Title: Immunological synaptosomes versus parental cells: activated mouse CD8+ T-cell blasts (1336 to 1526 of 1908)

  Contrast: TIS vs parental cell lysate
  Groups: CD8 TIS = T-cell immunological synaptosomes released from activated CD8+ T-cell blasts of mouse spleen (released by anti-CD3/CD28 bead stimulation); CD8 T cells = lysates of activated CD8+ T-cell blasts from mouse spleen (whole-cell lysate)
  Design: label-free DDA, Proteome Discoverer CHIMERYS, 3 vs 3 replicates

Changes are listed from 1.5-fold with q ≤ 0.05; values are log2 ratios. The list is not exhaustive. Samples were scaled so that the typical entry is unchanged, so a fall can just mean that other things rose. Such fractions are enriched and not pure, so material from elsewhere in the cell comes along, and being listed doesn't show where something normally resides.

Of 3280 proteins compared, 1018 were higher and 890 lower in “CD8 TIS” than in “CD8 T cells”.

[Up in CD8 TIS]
  Ammecr1 [+2.6, 3/3 agree]
  Galnt3 [+2.6, 3/3 agree]
  Prkch [+2.6, 3/3 agree]
  Fbxo6 [+2.6, 2/2 agree]
  Fcsk [+2.6, 3/3 agree]
  Upf2 [+2.6, 3/3 agree]
  Mdh1 [+2.6, 3/3 agree]
  Prc1 [+2.6, 3/3 agree]
  Med15 [+2.6, 3/3 agree]
  Itgav [+2.6, 3/3 agree]
  Arsb [+2.6, 3/3 agree]
  Ctsw [+2.6, 3/3 agree]
  Gba1 [+2.6, 3/3 agree]
  Anapc5 [+2.6, 2/2 agree]
  Efhd2 [+2.5, 3/3 agree]
  Ctla2a [+2.5, 2/2 agree]
  Lnpep [+2.5, 3/3 agree]
  Scamp3 [+2.5, 2/2 agree]
  Rock2 [+2.5, 2/2 agree]
  Lamp2 [+2.5, 3/3 agree]
  Sec63 [+2.5, 3/3 agree]
  Crk [+2.5, 3/3 agree]
  Actn4 [+2.5, 3/3 agree]
  Ube3a [+2.5, 3/3 agree]
  Abi3 [+2.5, 3/3 agree]
  Cd69 [+2.5, 3/3 agree]
  Rabep2 [+2.5, 3/3 agree]
  Ptpn22 [+2.5, 3/3 agree]
  Sntb1 [+2.5, 3/3 agree]
  Il16 [+2.5, 3/3 agree]
  Sptlc1 [+2.5, 3/3 agree]
  Cpm [+2.4, 3/3 agree]
  Gmppa [+2.4, 3/3 agree]
  Anxa6 [+2.4, 3/3 agree]
  Cnpy4 [+2.4, 2/2 agree]
  Gnb4 [+2.4, 3/3 agree]
  Lnpk [+2.4, 3/3 agree]
  Ywhah [+2.4, 3/3 agree]
  Nedd4l [+2.4, 3/3 agree]
  Sri [+2.4, 3/3 agree]
  Fermt3 [+2.4, 3/3 agree]
  Tmed5 [+2.4, 3/3 agree]
  Plcl2 [+2.4, 3/3 agree]
  Maz [+2.4, 3/3 agree]
  Arfgef2 [+2.4, 3/3 agree]
  Slc25a40 [+2.4, 3/3 agree]
  Phf6 [+2.4, 3/3 agree]
  Twf1 [+2.4, 3/3 agree]
  Vta1 [+2.4, 3/3 agree]
  Shkbp1 [+2.4, 3/3 agree]
  Mob3a [+2.4, 3/3 agree]
  Traf7 [+2.4, 3/3 agree]
  Sirt7 [+2.4, 3/3 agree]
  Pik3r1 [+2.3, 3/3 agree]
  Eps15 [+2.3, 3/3 agree]
  Psme4 [+2.3, 3/3 agree]
  Arpc2 [+2.3, 3/3 agree]
  Arhgap18 [+2.3, 3/3 agree]
  Fxr2 [+2.3, 2/2 agree]
  Lman1 [+2.3, 3/3 agree]
  Daam1 [+2.3, 3/3 agree]
  Ephb2 [+2.3, 3/3 agree]
  Ppp2r5a [+2.3, 3/3 agree]
  Msh6 [+2.3, 3/3 agree]
  Anxa11 [+2.3, 3/3 agree]
  Rps6ka3 [+2.3, 3/3 agree]
  Glo1 [+2.3, 3/3 agree]
  Atpaf2 [+2.3, 3/3 agree]
  Trappc9 [+2.3, 3/3 agree]
  Acot9 [+2.3, 3/3 agree]
  Mtmr12 [+2.3, 3/3 agree]
  Gbp5 [+2.3, 3/3 agree]
  Stk26 [+2.3, 3/3 agree]
  Notch1 [+2.3, 3/3 agree]
  Dock9 [+2.3, 3/3 agree]
  Atp6v1b2 [+2.3, 3/3 agree]
  Plk1 [+2.3, 3/3 agree]
  Was [+2.3, 3/3 agree]
  Copb2 [+2.2, 3/3 agree]
  Sh2d3c [+2.2, 3/3 agree]
  Zap70 [+2.2, 3/3 agree]
  Tagln2 [+2.2, 3/3 agree]
  Tut4 [+2.2, 3/3 agree]
  Arhgap45 [+2.2, 3/3 agree]
  Ifitm2 [+2.2, 3/3 agree]
  Sh3gl1 [+2.2, 3/3 agree]
  Npc1 [+2.2, 3/3 agree]
  Prkaa1 [+2.2, 3/3 agree]
  Crip1 [+2.2, 3/3 agree]
  Ubac2 [+2.2, 3/3 agree]
  Phf5a [+2.2, 3/3 agree]
  Ahctf1 [+2.2, 3/3 agree]
  Dhx30 [+2.2, 3/3 agree]
  Jak3 [+2.2, 3/3 agree]
  Bicd2 [+2.2, 3/3 agree]

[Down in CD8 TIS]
  Pura [-1.8, 3/3 agree]
  Pabpc1 [-1.8, 3/3 agree]
  Rpsa [-1.8, 3/3 agree]
  Hk1 [-1.8, 3/3 agree]
  Map1s [-1.8, 2/2 agree]
  Slc25a12 [-1.8, 3/3 agree]
  Rpn2 [-1.8, 3/3 agree]
  Vim [-1.8, 3/3 agree]
  Eif3d [-1.8, 3/3 agree]
  Xpnpep1 [-1.8, 3/3 agree]
  Bud31 [-1.8, 3/3 agree]
  Pnkp [-1.8, 3/3 agree]
  Lig3 [-1.8, 2/2 agree]
  Aco2 [-1.8, 3/3 agree]
  Supt16h [-1.8, 3/3 agree]
  Lig1 [-1.8, 3/3 agree]
  Prpsap2 [-1.8, 3/3 agree]
  Vdac3 [-1.8, 3/3 agree]
  Kpna4 [-1.8, 2/2 agree]
  Eif2b5 [-1.8, 3/3 agree]
  Gnptab [-1.8, 3/3 agree]
  Syncrip [-1.8, 3/3 agree]
  Ranbp2 [-1.8, 3/3 agree]
  Wdr43 [-1.8, 3/3 agree]
  Rangap1 [-1.8, 3/3 agree]
  Purb [-1.8, 3/3 agree]
  Prune1 [-1.7, 3/3 agree]
  Actr1a [-1.7, 3/3 agree]
  Gmps [-1.7, 3/3 agree]
  Tpd52l2 [-1.7, 3/3 agree]
  Map2k1 [-1.7, 3/3 agree]
  Luc7l3 [-1.7, 3/3 agree]
  Abce1 [-1.7, 3/3 agree]
  Psme1 [-1.7, 3/3 agree]
  Iars1 [-1.7, 3/3 agree]
  Eftud2 [-1.7, 3/3 agree]
  Hspd1 [-1.7, 3/3 agree]
  Prdx3 [-1.7, 3/3 agree]
  Mtap [-1.7, 3/3 agree]
  Mat2a [-1.7, 3/3 agree]
  Ncbp2 [-1.7, 3/3 agree]
  Psmg1 [-1.7, 3/3 agree]
  Nudt16l1 [-1.7, 3/3 agree]
  Nfkb2 [-1.7, 3/3 agree]
  Sub1 [-1.7, 3/3 agree]
  Mars1 [-1.6, 3/3 agree]
  Pcna [-1.6, 3/3 agree]
  Prpf38a [-1.6, 3/3 agree]
  Snrnp200 [-1.6, 3/3 agree]
  Nop14 [-1.6, 3/3 agree]
  Hsph1 [-1.6, 3/3 agree]
  Atp6v1d [-1.6, 3/3 agree]
  Got2 [-1.6, 3/3 agree]
  Psmd5 [-1.6, 3/3 agree]
  Tardbp [-1.6, 3/3 agree]
  Tbl1xr1 [-1.6, 3/3 agree]
  Rpl12 [-1.6, 3/3 agree]
  Pcid2 [-1.6, 3/3 agree]
  Emc7 [-1.6, 2/2 agree]
  Nampt [-1.6, 3/3 agree]
  Uqcrc2 [-1.6, 3/3 agree]
  Ctps1 [-1.6, 3/3 agree]
  Thumpd3 [-1.5, 3/3 agree]
  Hnrnph1 [-1.5, 3/3 agree]
  Guk1 [-1.5, 3/3 agree]
  Man1a2 [-1.5, 3/3 agree]
  Rps3 [-1.5, 3/3 agree]
  Faf1 [-1.5, 3/3 agree]
  Uggt1 [-1.5, 3/3 agree]
  Nars1 [-1.5, 3/3 agree]
  Dctn2 [-1.5, 3/3 agree]
  Dhx9 [-1.5, 3/3 agree]
  Eif2s2 [-1.5, 3/3 agree]
  Tjp2 [-1.5, 3/3 agree]
  Cnpy2 [-1.5, 3/3 agree]
  Ganab [-1.5, 3/3 agree]
  Nasp [-1.5, 3/3 agree]
  Hspe1 [-1.5, 3/3 agree]
  Qars1 [-1.5, 3/3 agree]
  Eefsec [-1.5, 3/3 agree]
  Kars1 [-1.5, 3/3 agree]
  Hnrnpul1 [-1.5, 3/3 agree]
  Fkbp3 [-1.5, 2/2 agree]
  Lactb2 [-1.5, 3/3 agree]
  Tradd [-1.5, 2/2 agree]
  Cyb5r3 [-1.5, 3/3 agree]
  Copg1 [-1.4, 3/3 agree]
  Rpl38 [-1.4, 3/3 agree]
  Ppp6r3 [-1.4, 3/3 agree]
  Lancl1 [-1.4, 3/3 agree]
  Slc25a4 [-1.4, 3/3 agree]
  Ndst1 [-1.4, 3/3 agree]
  Ptpn1 [-1.4, 3/3 agree]
  Fen1 [-1.4, 3/3 agree]
  Tuba1c [-1.4, 3/3 agree]
  Mdh2 [-1.4, 3/3 agree]